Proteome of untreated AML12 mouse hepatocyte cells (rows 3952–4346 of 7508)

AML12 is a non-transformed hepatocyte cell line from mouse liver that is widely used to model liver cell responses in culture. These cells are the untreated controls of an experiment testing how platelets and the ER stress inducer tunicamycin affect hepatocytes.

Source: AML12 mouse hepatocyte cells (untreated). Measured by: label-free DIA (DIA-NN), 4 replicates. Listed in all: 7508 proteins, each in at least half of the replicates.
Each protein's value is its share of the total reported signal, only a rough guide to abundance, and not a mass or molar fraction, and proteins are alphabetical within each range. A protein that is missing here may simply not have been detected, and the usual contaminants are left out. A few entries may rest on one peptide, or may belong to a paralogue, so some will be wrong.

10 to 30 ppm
Aadat [Q9WVM8]
Aars2 [Q14CH7]
Aatf [Q9JKX4]
Abcb8 [Q9CXJ4]
Abcc1 [O35379]
Abhd17b [Q7M759]
Abhd4 [Q8VD66]
Abt1 [Q9QYL7]
Acad11 [Q80XL6]
Acp6 [Q8BP40]
Acta2/Actg2/Actc1 [P62737]
Adar [Q99MU3]
Aftph [Q80WT5]
Ago4/Ago3/Ago2/… [Q8CJF8]
Agpat3 [Q9D517]
Aldh3a1/Aldh3a2 [P47739]
Aldh3b1 [Q80VQ0]
Aldh5a1 [Q8BWF0]
Alkbh8 [Q80Y20]
Ankle2 [Q6P1H6]
Ankrd40 [Q5SUE8]
Anpep [P97449]
Apaf1 [O88879]
Apobec3 [Q99J72]
Appl1 [Q8K3H0]
Arfrp1 [Q8BXL7]
Arhgap12 [Q8C0D4]
Arl4c [P61208]
Arl5a [Q80ZU0]
Arln [Q99M08]
Arrb2 [Q91YI4]
Atg16l1 [Q8C0J2]
Atg5 [Q99J83]
Atp6v0a2 [P15920]
Atp8a1 [P70704]
Bacc1 [Q9DCT6]
Bcl2/Bcl2l1 [P10417]
Bet1l [O35153]
Bloc1s4 [Q8VED2]
Borcs5 [Q9D920]
Brd2 [Q7JJ13]
Bst2 [Q8R2Q8]
C1galt1c1 [Q9JMG2]
Camk1 [Q91YS8]
Casp9 [Q8C3Q9]
Ccdc167 [Q9D162]
Ccdc50 [Q810U5]
Ccdc88a [Q5SNZ0]
Ccl21a/Ccl21b/Ccl21c [P84444]
Cdc27 [A2A6Q5]
Cdc42ep4 [Q9JM96]
Cdca8 [Q8BHX3]
Cdkal1 [Q91WE6]
Cep350 [E9Q309]
Ckap2 [Q3V1H1]
Cks1b [P61025]
Cks2/Cks1b [P56390]
Clcc1 [Q99LI2]
Clp1 [Q99LI9]
Cnrip1 [Q5M8N0]
Col4a2 [P08122]
Commd8 [Q9CZG3]
Coq9 [Q8K1Z0]
Crbn [Q8C7D2]
Csnk1g1/Csnk1g2/Csnk1g3 [Q8BTH8]
Ctu2 [Q3U308]
Cutc [Q9D8X1]
D17h6s53e [Q9Z1R4]
Dars2 [Q8BIP0]
Dctn6 [Q9WUB4]
Ddx24 [Q9ESV0]
Dennd11 [Q3UHG7]
Dennd4c [A6H8H2]
Derl2 [Q8BNI4]
Dgcr8 [Q9EQM6]
Dip2b [Q3UH60]
Dnajc19 [Q9CQV7]
Dock11/Dock9 [A2AF47]
Dph5 [Q9CWQ0]
Dpm3 [Q9D1Q4]
Ears2 [Q9CXJ1]
Edc3 [Q8K2D3]
Efemp1 [Q8BPB5]
Ehbp1l1 [Q99MS7]
Ehmt2 [Q9Z148]
Eif4e2 [Q8BMB3]
Endog [O08600]
Epb41 [P48193]
Epha4 [Q03137]
Ephb4/Epha4/Epha2 [P54761]
Ergic2 [Q9CR89]
Esf1 [Q3V1V3]
Evi5 [P97366]
Eya3 [P97480]
F3 [P20352]
Fam114a1 [Q9D281]
Fam20b [Q8VCS3]
Fam76b [Q80XP8]
Fancd2 [Q80V62]
Fastkd2 [Q922E6]
Fcf1 [Q9CTH6]
Fkbp15 [Q6P9Q6]
Fndc3a [Q8BX90]
Fntb [Q8K2I1]
Focad [A2AKG8]
Foxk1 [P42128]
Foxp1 [P58462]
Frk [Q922K9]
Galnt4/Galnt2 [O08832]
Galnt7 [Q80VA0]
Gcsh [Q91WK5]
Gfer [P56213]
Gins1 [Q9CZ15]
Glipr2 [Q9CYL5]
Gnl3l [Q6PGG6]
Golga7 [Q91W53]
Golph3l [Q8R088]
Gtf3c5 [Q8R2T8]
Gusb [P12265]
Hdac3 [O88895]
Hdhd5 [Q91WM2]
Heatr6 [Q6P1G0]
Helb [Q6NVF4]
Hexa [P29416]
Hid1 [Q8R1F6]
Hmgcl [P38060]
Hpdl [Q8K248]
Hpf1 [Q8CFE2]
Hykk [Q5U5V2]
Iap [P03975]
Ifi35 [Q9D8C4]
Igsf8 [Q8R366]
Ikbkb [O88351]
Impa2 [Q91UZ5]
Incenp [Q9WU62]
Insr/Igf1r/Insrr [P15208]
Ints4 [Q8CIM8]
Ints6 [Q6PCM2]
Ints7 [Q7TQK1]
Isca1 [Q9D924]
Iscu [Q9D7P6]
Itsn1 [Q9Z0R4]
Ivl [P48997]
Jmjd6 [Q9ERI5]
Jun/Junb/Jund [P05627]
Kansl1l [Q5DTI6]
Kct2 [Q8K201]
Kctd10 [Q922M3]
Kdm3b [Q6ZPY7]
Kif1b [Q60575]
Kif23 [E9Q5G3]
Kif4 [P33174]
Klc4 [Q9DBS5]
Knop1 [Q9Z2Q2]
Lama5 [Q61001]
Lamb2 [Q61292]
Lemd2 [Q6DVA0]
Lemd3 [Q9WU40]
Leo1 [Q5XJE5]
Limk2 [O54785]
Llgl1 [Q80Y17]
Lrpap1 [P55302]
Lrrc57 [Q9D1G5]
Lrrc58 [Q3UGP9]
Lrrk1 [Q3UHC2]
Ltbp3 [Q61810]
Ly75 [Q60767]
Macrod1 [Q922B1]
Maea [Q4VC33]
Maip1 [Q8BHE8]
Map1lc3b [Q9CQV6]
Map6 [Q7TSJ2]
Mapk8 [Q91Y86]
Mboat1 [Q8BH98]
Mcee [Q9D1I5]
Mcrip1 [Q3UGS4]
Med1 [Q925J9]
Med16 [Q6PGF3]
Med22 [Q62276]
Med30 [Q9CQI9]
Med4 [Q9CQA5]
Mettl9 [Q9EPL4]
Mff [Q6PCP5]
Mfsd5 [Q921Y4]
Mgat1 [P27808]
Mib1 [Q80SY4]
Mif4gd [Q3UBZ5]
Minpp1 [Q9Z2L6]
Mkrn2 [Q9ERV1]
Mocs3 [A2BDX3]
Mospd1 [Q8VEL0]
Mov10 [P23249]
Mpp7 [Q8BVD5]
Mrpl32 [Q9DCI9]
Mrpl57 [Q9CQF8]
Mrps11 [Q9DCA2]
Mrps14 [Q9CR88]
Mtco1 [P00397]
Mtg1 [Q8R2R6]
Mtr [A6H5Y3]
Myd88 [P22366]
Myo9a/Myo9b [Q8C170]
Nadk [P58058]
Nadk2 [Q8C5H8]
Ncapg2 [Q6DFV1]
Ncor1 [Q60974]
Ndufaf4 [Q9D1H6]
Nedd1 [P33215]
Nelfb [Q8C4Y3]
Nemf [Q8CCP0]
Neu1 [O35657]
Nfix [P70257]
Nit1 [Q8VDK1]
Nol12 [Q8BG17]
Nol7 [Q9D7Z3]
Nrbp1 [Q99J45]
Nrg1 [Q6DR98]
Nsun4 [Q9CZ57]
Nt5dc1 [Q8C5P5]
Nudt2 [P56380]
Oard1 [Q8R5F3]
Odc1 [P00860]
Olfml2b [Q3V1G4]
Optn [Q8K3K8]
Osbpl9 [A2A8Z1]
Paat [Q9D2Q3]
Palld [Q9ET54]
Pals1 [Q9JLB2]
Parn [Q8VDG3]
Pask [Q8CEE6]
Patj [Q63ZW7]
Paxbp1 [P58501]
Pclaf [Q9CQX4]
Pdlim1 [O70400]
Pex19 [Q8VCI5]
Phactr1/Phactr4 [Q2M3X8]
Phf23 [Q8BSN5]
Phka2 [Q8BWJ3]
Phldb1 [Q6PDH0]
Pi4ka [E9Q3L2]
Pik3r2/Pik3r1 [O08908]
Pinx1 [Q9CZX5]
Pla2g6 [P97819]
Plcd3 [Q8K2J0]
Plcg2 [Q8CIH5]
Plekha6 [Q7TQG1]
Plekhg3 [Q4VAC9]
Plekhh3 [Q8VCE9]
Pnpla6 [Q3TRM4]
Pofut1 [Q91ZW2]
Poglut1 [Q8BYB9]
Polr1e [Q8K202]
Polr1f [Q78WZ7]
Ppp1r12c [Q3UMT1]
Ppp1r13l [Q5I1X5]
Ppp1r8 [Q8R3G1]
Ppp1r9b [Q6R891]
Ppt1 [O88531]
Prkcb [P68404]
Prkcd [P28867]
Prkrip1 [Q9CWV6]
Prmt7 [Q922X9]
Prpf38a [Q4FK66]
Prpf38b [Q80SY5]
Psmc3ip [O35047]
Ptdss2 [Q9Z1X2]
Pten [O08586]
Ptprf/Ptprd [A2A8L5]
Ptprk [P35822]
Pygm [Q9WUB3]
Qpctl [Q8BH73]
Rab11fip1 [Q9D620]
Rab11fip2/Rab11fip1 [G3XA57]
Rab23 [P35288]
Rab31 [Q921E2]
Rabep1 [O35551]
Rabgef1 [Q9JM13]
Ranbp10 [Q6VN19]
Rassf6 [Q80UQ2]
Rbbp6 [P97868]
Rbm33 [Q9CXK9]
Rbm46/A1cf/Rbm47 [P86049]
Rdh13 [Q8CEE7]
Retsat [Q64FW2]
Rexo4 [Q6PAQ4]
Rhbdd1 [Q8BHC7]
Rimoc1 [Q8BR90]
Riok1 [Q922Q2]
Riok2 [Q9CQS5]
Rmdn3 [Q3UJU9]
Rnaseh2a [Q9CWY8]
Rnf114 [Q9ET26]
Rnf121 [Q8R1Z9]
Rnf128 [Q9D304]
Rnf14 [Q9JI90]
Rpia [P47968]
Rpp40 [Q8R1F9]
Samd9l [Q69Z37]
Sars2 [Q9JJL8]
Sbf1 [Q6ZPE2]
Sde2 [Q8K1J5]
Sdf2 [Q9DCT5]
Sdsl [Q8R238]
Sec14l2 [Q99J08]
Selenoo [Q9DBC0]
Serhl [Q9EPB5]
Sf3b5 [Q923D4]
Sgf29 [Q9DA08]
Sh2d4a [Q9D7V1]
Sh3d19 [Q91X43]
Shcbp1 [Q9Z179]
Slc2a2 [P14246]
Slc39a7 [Q31125]
Slc44a3 [Q921V7]
Slc7a6 [Q8BGK6]
Slc7a6os [Q7TPE5]
Smarcad1 [Q04692]
Smg9 [Q9DB90]
Smpd4 [Q6ZPR5]
Snta1 [Q61234]
Snupn [Q80W37]
Snx7 [Q9CY18]
Spast [Q9QYY8]
Spc24 [Q9D083]
Spout1 [Q3UHX9]
Spryd7 [Q3TFQ1]
Srek1 [Q8BZX4]
Srxn1 [Q9D975]
Ssbp2/Ssbp3 [Q9CYZ8]
Ssh3 [Q8K330]
St3gal1 [P54751]
Stab1 [Q8R4Y4]
Stat5a/Stat5b [P42230]
Stk10 [O55098]
Stx6 [Q9JKK1]
Sugp1 [Q8CH02]
Suox [Q8R086]
Suv39h1 [O54864]
Syf2 [Q9D198]
Synj1 [Q8CHC4]
Tbc1d1 [Q60949]
Tbc1d25 [A1A5B6]
Tbl2 [Q9R099]
Ten1 [Q9D7K2]
Thada [A8C756]
Thbs1 [P35441]
Thg1l [Q9CY52]
Thtpa [Q8JZL3]
Timm21 [Q8CCM6]
Timm29 [Q8BGX2]
Tmbim1 [Q8BJZ3]
Tmbim6 [Q9D2C7]
Tmed1 [Q3V009]
Tmem161a [Q8VCA6]
Tmem165 [P52875]
Tmem230 [Q8CIB6]
Tmem98 [Q91X86]
Tnik/Map4k4/Mink1 [P83510]
Tpm2/Tpm4 [P58774]
Trappc11 [B2RXC1]
Tsen15 [Q8R3W5]
Ttc9c [Q810A3]
Ttf2 [Q5NC05]
Tvp23b [Q9D8T4]
Txndc15 [Q6P6J9]
Tyw1 [Q8BJM7]
Uaca [Q8CGB3]
Ubr2 [Q6WKZ8]
Uhrf2 [Q7TMI3]
Upf2 [A2AT37]
Uri1 [Q3TLD5]
Usp24 [B1AY13]
Vars2 [Q3U2A8]
Vps13a [Q5H8C4]
Vps33b [P59016]
Vps45 [P97390]
Vps72 [Q62481]
Vrk2 [Q8BN21]
Wapl [Q65Z40]
Wdr7 [Q920I9]
Wdr91 [Q7TMQ7]
Wfs1 [P56695]
Wwc2 [Q6NXJ0]
Xiap [Q60989]
Xpo6 [Q924Z6]
Yipf6 [Q8BR70]
Ythdc2 [B2RR83]
Zbtb8os [Q505B7]
Zcchc10 [Q9CX48]
Zdhhc13 [Q9CWU2]
Zdhhc17/Zdhhc13 [Q80TN5]
Zfp57 [Q8C6P8]
Znf185 [Q62394]
Znf512 [Q69Z99]
Znf598 [Q80YR4]